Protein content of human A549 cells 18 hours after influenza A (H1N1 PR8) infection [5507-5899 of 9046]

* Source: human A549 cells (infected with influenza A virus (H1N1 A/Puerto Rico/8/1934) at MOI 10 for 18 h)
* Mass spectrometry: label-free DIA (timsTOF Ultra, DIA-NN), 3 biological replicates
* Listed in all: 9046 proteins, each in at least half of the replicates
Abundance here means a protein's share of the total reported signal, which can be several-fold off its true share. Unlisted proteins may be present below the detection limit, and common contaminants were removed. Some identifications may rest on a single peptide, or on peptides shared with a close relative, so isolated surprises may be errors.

gene	description	abundance (ppm)	detected in
PCGF2	Polycomb group RING finger protein 2	14	3/3
ZFHX3	Zinc finger homeobox protein 3	14	3/3
NSMAF	Protein FAN	14	3/3
ELOA	Elongin-A	14	3/3
SERPINE1	Plasminogen activator inhibitor 1	14	3/3
NOCT	Nocturnin	14	3/3
RBMX2	RNA-binding motif protein, X-linked 2	14	3/3
CCNC	Cyclin-C	14	3/3
PITPNM1	Membrane-associated phosphatidylinositol transfer protein 1	14	3/3
SLC23A2	Solute carrier family 23 member 2	14	3/3
TGFB1	Transforming growth factor beta-1 proprotein	14	3/3
FRMD8	FERM domain-containing protein 8	14	3/3
GCDH	Glutaryl-CoA dehydrogenase, mitochondrial	14	3/3
WIZ	Protein Wiz	14	3/3
TMEM41A	Transmembrane protein 41A	14	3/3
THEM4	Acyl-coenzyme A thioesterase THEM4	14	3/3
WFIKKN2	WAP, Kazal, immunoglobulin, Kunitz and NTR domain-containing protein 2	14	3/3
EHMT1	Histone-lysine N-methyltransferase EHMT1	14	3/3
MARVELD2	MARVEL domain-containing protein 2	14	3/3
TBPL1	TATA box-binding protein-like 1	14	3/3
INPP5A	Inositol polyphosphate-5-phosphatase A	14	3/3
TRAPPC9	Trafficking protein particle complex subunit 9	14	3/3
CDC42BPA	Serine/threonine-protein kinase MRCK alpha	14	3/3
RETREG3	Reticulophagy regulator 3	14	3/3
AUH	Methylglutaconyl-CoA hydratase, mitochondrial	14	3/3
PRIM1	DNA primase small subunit	14	3/3
PIK3R4	Phosphoinositide 3-kinase regulatory subunit 4	14	3/3
CISD3	CDGSH iron-sulfur domain-containing protein 3, mitochondrial	14	3/3
HAUS5	HAUS augmin-like complex subunit 5	14	3/3
EDC3	Enhancer of mRNA-decapping protein 3	14	3/3
PER2	Period circadian protein homolog 2	14	3/3
DNTTIP1	Deoxynucleotidyltransferase terminal-interacting protein 1	14	3/3
ZIC2	Zinc finger protein ZIC 2	14	3/3
RFX1	MHC class II regulatory factor RFX1	14	3/3
VANGL1	Vang-like protein 1	14	3/3
ZSWIM9	Uncharacterized protein ZSWIM9	14	2/3
BRF1	Transcription factor IIIB 90 kDa subunit	14	3/3
CHM	Rab proteins geranylgeranyltransferase component A 1	14	3/3
POLG	DNA polymerase subunit gamma-1	14	3/3
ETNK1	Ethanolamine kinase 1	14	3/3
DCAF6	DDB1- and CUL4-associated factor 6	14	3/3
MALSU1	Mitochondrial assembly of ribosomal large subunit protein 1	14	3/3
USP22	Ubiquitin carboxyl-terminal hydrolase 22	14	3/3
TAOK2	Serine/threonine-protein kinase TAO2	14	3/3
AP1S3	AP-1 complex subunit sigma-3	14	3/3
ZFAND2B	AN1-type zinc finger protein 2B	14	3/3
YAF2	YY1-associated factor 2	14	3/3
TFB1M	Dimethyladenosine transferase 1, mitochondrial	14	3/3
DDX52	Probable ATP-dependent RNA helicase DDX52	14	3/3
SRP19	Signal recognition particle 19 kDa protein	14	3/3
FRMD6	FERM domain-containing protein 6	14	3/3
HAUS4	HAUS augmin-like complex subunit 4	14	3/3
TRMT11	tRNA (guanine(10)-N(2))-methyltransferase TRMT11	14	3/3
DSCC1	Sister chromatid cohesion protein DCC1	14	3/3
CHMP4C	Charged multivesicular body protein 4c	14	3/3
ZNF281	Zinc finger protein 281	14	3/3
COL5A2	Collagen alpha-2(V) chain	14	3/3
MED24	Mediator of RNA polymerase II transcription subunit 24	14	3/3
BLOC1S5	Biogenesis of lysosome-related organelles complex 1 subunit 5	14	3/3
SELENOO	Protein adenylyltransferase SelO, mitochondrial	14	3/3
TBX2	T-box transcription factor TBX2	14	3/3
RTL8C	Retrotransposon Gag-like protein 8C	14	3/3
TMEM248	Transmembrane protein 248	14	3/3
PLPP6	Polyisoprenoid diphosphate/phosphate phosphohydrolase PLPP6	14	3/3
ENPP4	Bis(5'-adenosyl)-triphosphatase ENPP4	14	3/3
NCDN	Neurochondrin	14	3/3
RND3	Rho-related GTP-binding protein RhoE	14	3/3
NFRKB	Nuclear factor related to kappa-B-binding protein	14	3/3
EEF1AKMT4-ECE2	EEF1AKMT4-ECE2 readthrough transcript protein	14	3/3
RUSC2	AP-4 complex accessory subunit RUSC2	14	3/3
LYRM1	LYR motif-containing protein 1	14	3/3
CASKIN2	Caskin-2	14	3/3
MBLAC2	Acyl-coenzyme A thioesterase MBLAC2	14	3/3
TASOR2	Protein TASOR 2	14	3/3
KBTBD4	Kelch repeat and BTB domain-containing protein 4	14	3/3
SLC44A1	Choline transporter-like protein 1	14	3/3
TTI2	TELO2-interacting protein 2	14	3/3
RGL2	Ral guanine nucleotide dissociation stimulator-like 2	14	3/3
NUBP2	Cytosolic Fe-S cluster assembly factor NUBP2	14	3/3
PRKAG2	5'-AMP-activated protein kinase subunit gamma-2	14	3/3
RBSN	Rabenosyn-5	14	3/3
UBAC1	Ubiquitin-associated domain-containing protein 1	14	3/3
UBR2	E3 ubiquitin-protein ligase UBR2	14	3/3
TAF6	Transcription initiation factor TFIID subunit 6	14	3/3
PRKACA	cAMP-dependent protein kinase catalytic subunit alpha	14	3/3
MICALL1	MICAL-like protein 1	14	3/3
MCUR1	Mitochondrial calcium uniporter regulator 1	14	3/3
ASAP2	Arf-GAP with SH3 domain, ANK repeat and PH domain-containing protein 2	14	3/3
RILPL1	RILP-like protein 1	14	3/3
RIOK3	Serine/threonine-protein kinase RIO3	14	3/3
TNIP1	TNFAIP3-interacting protein 1	14	3/3
CMTR2	Cap-specific mRNA (nucleoside-2'-O-)-methyltransferase 2	14	3/3
ZNF330	Zinc finger protein 330	14	3/3
MTSS2	Protein MTSS 2	14	3/3
DTX2	Probable E3 ubiquitin-protein ligase DTX2	14	3/3
ZFAND1	AN1-type zinc finger protein 1	14	3/3
GABPB1	GA-binding protein subunit beta-1	14	3/3
TRIM38	E3 ubiquitin-protein ligase TRIM38	14	3/3
NTAN1	Protein N-terminal asparagine amidohydrolase	14	3/3
NOL3	Nucleolar protein 3	14	3/3
REL	Proto-oncogene c-Rel	14	3/3
CEP85	Centrosomal protein of 85 kDa	14	3/3
GSTM4	Glutathione S-transferase Mu 4	14	3/3
CARD19	Caspase recruitment domain-containing protein 19	14	3/3
ARID3A	AT-rich interactive domain-containing protein 3A	14	3/3
RABL2A/RABL2B	Rab-like protein 2A	14	3/3
CERS5	Ceramide synthase 5	14	3/3
MAPKAPK3	MAP kinase-activated protein kinase 3	14	3/3
EXOG	Nuclease EXOG, mitochondrial	14	3/3
ING3	Inhibitor of growth protein 3	14	3/3
MIS12	Protein MIS12 homolog	14	3/3
MTARC1	Mitochondrial amidoxime-reducing component 1	13	3/3
EIF2AK3	Eukaryotic translation initiation factor 2-alpha kinase 3	13	3/3
COQ8A	Atypical kinase COQ8A, mitochondrial	13	3/3
SLC29A1	Equilibrative nucleoside transporter 1	13	3/3
PGGT1B	Geranylgeranyl transferase type-1 subunit beta	13	3/3
RIC8B	Chaperone Ric-8B	13	3/3
AGGF1	Angiogenic factor with G patch and FHA domains 1	13	3/3
AMD1	S-adenosylmethionine decarboxylase proenzyme	13	3/3
KIAA0319L	Dyslexia-associated protein KIAA0319-like protein	13	3/3
PTPRK	Receptor-type tyrosine-protein phosphatase kappa	13	3/3
INTS9	Integrator complex subunit 9	13	3/3
TRPS1	Zinc finger transcription factor Trps1	13	3/3
HERC2	E3 ubiquitin-protein ligase HERC2	13	3/3
CAMSAP2	Calmodulin-regulated spectrin-associated protein 2	13	3/3
SEC11C	Signal peptidase complex catalytic subunit SEC11C	13	3/3
TEAD1	Transcriptional enhancer factor TEF-1	13	3/3
FN1	Fibronectin	13	3/3
CRELD1	Protein disulfide isomerase CRELD1	13	3/3
GGCX	Vitamin K-dependent gamma-carboxylase	13	3/3
EBAG9	Receptor-binding cancer antigen expressed on SiSo cells	13	2/3
WIPI2	WD repeat domain phosphoinositide-interacting protein 2	13	3/3
STXBP4	Syntaxin-binding protein 4	13	3/3
RNGTT	mRNA-capping enzyme	13	3/3
HLCS	Biotin--protein ligase	13	3/3
VPS37C	Vacuolar protein sorting-associated protein 37C	13	3/3
DUSP4	Dual specificity protein phosphatase 4	13	3/3
ANKRD17	Ankyrin repeat domain-containing protein 17	13	3/3
AADAT	Kynurenine/alpha-aminoadipate aminotransferase, mitochondrial	13	3/3
FAIM	Fas apoptotic inhibitory molecule 1	13	3/3
ELOVL7	Very long chain fatty acid elongase 7	13	3/3
VTI1A	Vesicle transport through interaction with t-SNAREs homolog 1A	13	3/3
ADSS1	Adenylosuccinate synthetase isozyme 1	13	3/3
MAP7D3	MAP7 domain-containing protein 3	13	3/3
EDRF1	Erythroid differentiation-related factor 1	13	3/3
RIN2	Ras and Rab interactor 2	13	3/3
MTFR1	Mitochondrial fission regulator 1	13	3/3
TBC1D25	TBC1 domain family member 25	13	3/3
ABHD6	Monoacylglycerol lipase ABHD6	13	3/3
SASS6	Spindle assembly abnormal protein 6 homolog	13	3/3
CWC25	Pre-mRNA-splicing factor CWC25 homolog	13	3/3
CNKSR2	Connector enhancer of kinase suppressor of ras 2	13	3/3
RNASEH2C	Ribonuclease H2 subunit C	13	3/3
ENPP1	Ectonucleotide pyrophosphatase/phosphodiesterase family member 1	13	3/3
GIT2	ARF GTPase-activating protein GIT2	13	3/3
S100PBP	S100P-binding protein	13	3/3
POLD4	DNA polymerase delta subunit 4	13	3/3
STARD10	START domain-containing protein 10	13	3/3
ATP2B4	Plasma membrane calcium-transporting ATPase 4	13	3/3
FLVCR1	Choline/ethanolamine transporter FLVCR1	13	3/3
MINDY3	Ubiquitin carboxyl-terminal hydrolase MINDY-3	13	3/3
CERS6	Ceramide synthase 6	13	3/3
FARP1	FERM, ARHGEF and pleckstrin domain-containing protein 1	13	3/3
NFATC2IP	NFATC2-interacting protein	13	3/3
TEP1	Telomerase protein component 1	13	3/3
INTS4	Integrator complex subunit 4	13	3/3
TUBD1	Tubulin delta chain	13	3/3
GORAB	RAB6-interacting golgin	13	3/3
IRAK1	Interleukin-1 receptor-associated kinase 1	13	3/3
MRPL10	Large ribosomal subunit protein uL10m	13	3/3
WWC1	Protein KIBRA	13	3/3
ASB6	Ankyrin repeat and SOCS box protein 6	13	3/3
TFPT	TCF3 fusion partner	13	3/3
MDC1	Mediator of DNA damage checkpoint protein 1	13	3/3
NR2F6	Nuclear receptor subfamily 2 group F member 6	13	3/3
SPNS1	Protein spinster homolog 1	13	3/3
EFR3A	Protein EFR3 homolog A	13	3/3
TSC22D2	TSC22 domain family protein 2	13	3/3
TAPBPL	Tapasin-related protein	13	3/3
GLT8D1	Glycosyltransferase 8 domain-containing protein 1	13	3/3
HERPUD1	Homocysteine-responsive endoplasmic reticulum-resident ubiquitin-like domain member 1 protein	13	3/3
MAP3K7	Mitogen-activated protein kinase kinase kinase 7	13	3/3
EMSY	BRCA2-interacting transcriptional repressor EMSY	13	3/3
TSTD2	Thiosulfate sulfurtransferase/rhodanese-like domain-containing protein 2	13	3/3
TAF1	Transcription initiation factor TFIID subunit 1	13	3/3
TTC38	Tetratricopeptide repeat protein 38	13	3/3
TMEM223	Transmembrane protein 223	13	3/3
RMDN2	Regulator of microtubule dynamics protein 2	13	3/3
BSDC1	BSD domain-containing protein 1	13	3/3
EPM2AIP1	EPM2A-interacting protein 1	13	3/3
POGLUT2	Protein O-glucosyltransferase 2	13	3/3
LGMN	Legumain	13	3/3
HSD17B7	3-keto-steroid reductase/17-beta-hydroxysteroid dehydrogenase 7	13	3/3
BLTP3A	Bridge-like lipid transfer protein family member 3A	13	3/3
HOMER1	Homer protein homolog 1	13	3/3
RABAC1	Prenylated Rab acceptor protein 1	13	3/3
CYP4V2	Cytochrome P450 4V2	13	3/3
KYAT1	Kynurenine--oxoglutarate transaminase 1	13	3/3
WASF1	Actin-binding protein WASF1	13	3/3
PALD1	Paladin	13	3/3
GABARAPL1	Gamma-aminobutyric acid receptor-associated protein-like 1	13	3/3
SNIP1	Smad nuclear-interacting protein 1	13	3/3
SMYD5	Protein-lysine N-trimethyltransferase SMYD5	13	3/3
ARHGAP21	Rho GTPase-activating protein 21	13	3/3
RERE	Arginine-glutamic acid dipeptide repeats protein	13	3/3
KLHL7	Kelch-like protein 7	13	3/3
CASP2	Caspase-2	13	3/3
MTMR12	Myotubularin-related protein 12	13	3/3
RNF135	E3 ubiquitin-protein ligase RNF135	13	3/3
VLDLR	Very low-density lipoprotein receptor	13	3/3
THAP11	THAP domain-containing protein 11	13	3/3
ISG20L2	Interferon-stimulated 20 kDa exonuclease-like 2	13	3/3
GPT2	Alanine aminotransferase 2	13	3/3
MFSD3	Major facilitator superfamily domain-containing protein 3	13	3/3
NDUFAF1	Complex I intermediate-associated protein 30, mitochondrial	13	3/3
TTYH3	Protein tweety homolog 3	13	3/3
GPR108	Protein GPR108	13	3/3
GNG2	Guanine nucleotide-binding protein G(I)/G(S)/G(O) subunit gamma-2	13	3/3
METTL8	tRNA N(3)-cytidine methyltransferase METTL8, mitochondrial	13	3/3
ZNF217	Zinc finger protein 217	13	3/3
SACS	Sacsin	13	3/3
RALBP1	RalA-binding protein 1	13	3/3
CAMSAP3	Calmodulin-regulated spectrin-associated protein 3	13	3/3
ALPK2	Alpha-protein kinase 2	13	3/3
MGAT1	Alpha-1,3-mannosyl-glycoprotein 2-beta-N-acetylglucosaminyltransferase	13	3/3
USP48	Ubiquitin carboxyl-terminal hydrolase 48	13	3/3
ACBD7	Acyl-CoA-binding domain-containing protein 7	13	3/3
GALNT11	Polypeptide N-acetylgalactosaminyltransferase 11	13	3/3
MAGED1	Melanoma-associated antigen D1	13	3/3
POFUT2	GDP-fucose protein O-fucosyltransferase 2	13	3/3
NIBAN1	Protein Niban 1	13	3/3
SH3D19	SH3 domain-containing protein 19	13	3/3
TAF4	Transcription initiation factor TFIID subunit 4	13	3/3
HIRA	Protein HIRA	13	3/3
TDP2	Tyrosyl-DNA phosphodiesterase 2	13	3/3
CEBPD	CCAAT/enhancer-binding protein delta	13	3/3
IDUA	Alpha-L-iduronidase	13	3/3
POMT1	Protein O-mannosyl-transferase 1	13	3/3
CTIF	CBP80/20-dependent translation initiation factor	13	3/3
IDO1	Indoleamine 2,3-dioxygenase 1	13	3/3
FAM118B	Protein FAM118B	13	3/3
PEAK1	Inactive tyrosine-protein kinase PEAK1	13	3/3
CUEDC2	CUE domain-containing protein 2	13	3/3
ZBED5	Zinc finger BED domain-containing protein 5	13	3/3
TBC1D16	TBC1 domain family member 16	13	3/3
KATNA1	Katanin p60 ATPase-containing subunit A1	13	3/3
YJU2	Splicing factor YJU2	13	3/3
ZNF503	Zinc finger protein 503	13	3/3
PET100	Protein PET100 homolog, mitochondrial	13	3/3
CNTNAP3	Contactin-associated protein-like 3	13	3/3
MEGF9	Multiple epidermal growth factor-like domains protein 9	13	3/3
NPM3	Nucleoplasmin-3	13	3/3
MTO1	5-taurinomethyluridine-[tRNA] synthase subunit MTO1, mitochondrial	13	3/3
B3GLCT	Beta-1,3-glucosyltransferase	13	3/3
NCAPH2	Condensin-2 complex subunit H2	13	3/3
MAPKAP1	Target of rapamycin complex 2 subunit MAPKAP1	13	3/3
KIF4A	Chromosome-associated kinesin KIF4A	13	3/3
LLGL1	Lethal(2) giant larvae protein homolog 1	13	3/3
PEX16	Peroxisomal membrane protein PEX16	13	3/3
RNPEPL1	Aminopeptidase RNPEPL1	13	3/3
ARB2A	Cotranscriptional regulator ARB2A	13	3/3
NDE1	Nuclear distribution protein nudE homolog 1	13	3/3
SREBF1	Sterol regulatory element-binding protein 1	13	3/3
DIPK2A	Divergent protein kinase domain 2A	13	3/3
LCMT2	tRNA wybutosine-synthesizing protein 4	13	3/3
PCMTD1	Protein-L-isoaspartate O-methyltransferase domain-containing protein 1	13	3/3
CCDC71L	Coiled-coil domain-containing protein 71L	13	3/3
PEX1	Peroxisomal ATPase PEX1	13	3/3
CYLD	Ubiquitin carboxyl-terminal hydrolase CYLD	13	3/3
GPSM1	G-protein-signaling modulator 1	13	3/3
ADGRE5	Adhesion G protein-coupled receptor E5	13	3/3
IFT88	Intraflagellar transport protein 88 homolog	13	3/3
KRT20	Keratin, type I cytoskeletal 20	13	3/3
INVS	Inversin	13	3/3
SURF2	Surfeit locus protein 2	13	3/3
TMEM201	Transmembrane protein 201	13	3/3
RASAL2	Ras GTPase-activating protein nGAP	13	3/3
WEE1	Wee1-like protein kinase	13	3/3
GSKIP	GSK3B-interacting protein	13	3/3
KAT5	Histone acetyltransferase KAT5	13	3/3
KLHDC4	Kelch domain-containing protein 4	13	3/3
PROSER2	Proline and serine-rich protein 2	13	3/3
TMEM245	Transmembrane protein 245	13	3/3
MEA1	Male-enhanced antigen 1	13	3/3
DHX34	Probable ATP-dependent RNA helicase DHX34	13	3/3
NUBPL	Iron-sulfur cluster transfer protein NUBPL	13	3/3
TBCEL	Tubulin-specific chaperone cofactor E-like protein	13	3/3
COL18A1	Collagen alpha-1(XVIII) chain	12	3/3
CHAC2	Glutathione-specific gamma-glutamylcyclotransferase 2	12	3/3
TMEM129	E3 ubiquitin-protein ligase TM129	12	3/3
MGMT	Methylated-DNA--protein-cysteine methyltransferase	12	3/3
SNX33	Sorting nexin-33	12	3/3
AZI2	5-azacytidine-induced protein 2	12	3/3
CCNH	Cyclin-H	12	3/3
TSPYL1	Testis-specific Y-encoded-like protein 1	12	3/3
IGF1R	Insulin-like growth factor 1 receptor	12	3/3
CDR2L	Cerebellar degeneration-related protein 2-like	12	3/3
B9D1	B9 domain-containing protein 1	12	3/3
VMA12	Vacuolar ATPase assembly protein VMA12	12	3/3
NF2	Merlin	12	3/3
NANP	N-acylneuraminate-9-phosphatase	12	3/3
ZNHIT2	Zinc finger HIT domain-containing protein 2	12	3/3
ANKIB1	Ankyrin repeat and IBR domain-containing protein 1	12	3/3
FBXO17	F-box only protein 17	12	3/3
ABTB2	Ankyrin repeat and BTB/POZ domain-containing protein 2	12	3/3
TRAPPC11	Trafficking protein particle complex subunit 11	12	3/3
RNF13	E3 ubiquitin-protein ligase RNF13	12	3/3
CDKN2C	Cyclin-dependent kinase 4 inhibitor C	12	3/3
PLEKHF2	Pleckstrin homology domain-containing family F member 2	12	3/3
RIPOR1	Rho family-interacting cell polarization regulator 1	12	3/3
STK38L	Serine/threonine-protein kinase 38-like	12	3/3
MAN2A2	Alpha-mannosidase 2x	12	3/3
FSAF1	40S small subunit processome assembly factor 1	12	3/3
SHB	SH2 domain-containing adapter protein B	12	3/3
DENND2B	DENN domain-containing protein 2B	12	3/3
TNFRSF12A	Tumor necrosis factor receptor superfamily member 12A	12	3/3
BST1	ADP-ribosyl cyclase/cyclic ADP-ribose hydrolase 2	12	3/3
N4BP2	NEDD4-binding protein 2	12	3/3
FAM117B	Protein FAM117B	12	3/3
AMFR	E3 ubiquitin-protein ligase AMFR	12	3/3
COMMD3	COMM domain-containing protein 3	12	3/3
PDCL	Phosducin-like protein	12	3/3
SUDS3	Sin3 histone deacetylase corepressor complex component SDS3	12	3/3
TEFM	Transcription elongation factor, mitochondrial	12	3/3
MKS1	Tectonic-like complex member MKS1	12	3/3
NACC2	Nucleus accumbens-associated protein 2	12	3/3
KIF23	Kinesin-like protein KIF23	12	3/3
CNNM3	Metal transporter CNNM3	12	3/3
BUD31	Protein BUD31 homolog	12	3/3
RFX5	DNA-binding protein RFX5	12	3/3
GKAP1	G kinase-anchoring protein 1	12	3/3
KIF14	Kinesin-like protein KIF14	12	3/3
TTC7A	Tetratricopeptide repeat protein 7A	12	3/3
ENGASE	Cytosolic endo-beta-N-acetylglucosaminidase	12	3/3
CPNE2	Copine-2	12	3/3
HNF1B	Hepatocyte nuclear factor 1-beta	12	3/3
DESI1	Desumoylating isopeptidase 1	12	3/3
FLCN	Folliculin	12	3/3
POLR1G	DNA-directed RNA polymerase I subunit RPA34	12	3/3
KMT5A	N-lysine methyltransferase KMT5A	12	3/3
CDKN1B	Cyclin-dependent kinase inhibitor 1B	12	3/3
RNF10	E3 ubiquitin-protein ligase RNF10	12	3/3
WWC2	Protein WWC2	12	3/3
SMG7	Nonsense-mediated mRNA decay factor SMG7	12	3/3
SLC25A44	Solute carrier family 25 member 44	12	3/3
UTP23	rRNA-processing protein UTP23 homolog	12	3/3
TBC1D22A	TBC1 domain family member 22A	12	3/3
NSL1	Kinetochore-associated protein NSL1 homolog	12	3/3
PIK3R2	Phosphatidylinositol 3-kinase regulatory subunit beta	12	3/3
RFTN1	Raftlin	12	3/3
HSPB6	Heat shock protein beta-6	12	3/3
DCP1B	mRNA-decapping enzyme 1B	12	3/3
DENND5A	DENN domain-containing protein 5A	12	3/3
STK25	Serine/threonine-protein kinase 25	12	3/3
RABGAP1L	Rab GTPase-activating protein 1-like	12	3/3
ACBD4	Acyl-CoA-binding domain-containing protein 4	12	3/3
PHAF1	Phagosome assembly factor 1	12	3/3
AGA	N(4)-(beta-N-acetylglucosaminyl)-L-asparaginase	12	3/3
USF1	Upstream stimulatory factor 1	12	3/3
TNS4	Tensin-4	12	3/3
IFT22	Intraflagellar transport protein 22 homolog	12	3/3
MYO9A	Unconventional myosin-IXa	12	3/3
SHCBP1	SHC SH2 domain-binding protein 1	12	3/3
TMEM258	Dolichyl-diphosphooligosaccharide--protein glycosyltransferase subunit TMEM258	12	3/3
SNX18	Sorting nexin-18	12	3/3
MAP2K7	Dual specificity mitogen-activated protein kinase kinase 7	12	3/3
CENPC	Centromere protein C	12	3/3
TMEM30A	Cell cycle control protein 50A	12	3/3
PPP2R2D	Serine/threonine-protein phosphatase 2A 55 kDa regulatory subunit B delta isoform	12	3/3
NFX1	Transcriptional repressor NF-X1	12	3/3
TRIM13	E3 ubiquitin-protein ligase TRIM13	12	3/3
MTFMT	Methionyl-tRNA formyltransferase, mitochondrial	12	3/3
CDK5RAP1	Mitochondrial tRNA methylthiotransferase CDK5RAP1	12	3/3
RNF169	E3 ubiquitin-protein ligase RNF169	12	3/3
SKAP2	Src kinase-associated phosphoprotein 2	12	3/3
CYB561A3	Lysosomal membrane ascorbate-dependent ferrireductase CYB561A3	12	3/3
FMN1	Formin-1	12	3/3
ELP6	Elongator complex protein 6	12	3/3
EFCAB7	EF-hand calcium-binding domain-containing protein 7	12	3/3
CDK12	Cyclin-dependent kinase 12	12	3/3
MTMR14	Phosphatidylinositol-3,5-bisphosphate 3-phosphatase MTMR14	12	3/3
RNF141	RING finger protein 141	12	3/3
PDE8A	High affinity cAMP-specific and IBMX-insensitive 3',5'-cyclic phosphodiesterase 8A	12	3/3
INTS5	Integrator complex subunit 5	12	3/3
TMEM87B	Transmembrane protein 87B	12	3/3
CHAF1A	Chromatin assembly factor 1 subunit A	12	3/3
NUDT14	Uridine diphosphate glucose pyrophosphatase NUDT14	12	3/3
SULT1C2	Sulfotransferase 1C2	12	3/3
SLC35F3	Solute carrier family 35 member F3	12	3/3
C3orf33	Protein C3orf33	12	3/3
IGFBP3	Insulin-like growth factor-binding protein 3	12	3/3
NUDT12	NAD-capped RNA hydrolase NUDT12	12	3/3
KMT2C	Histone-lysine N-methyltransferase 2C	12	3/3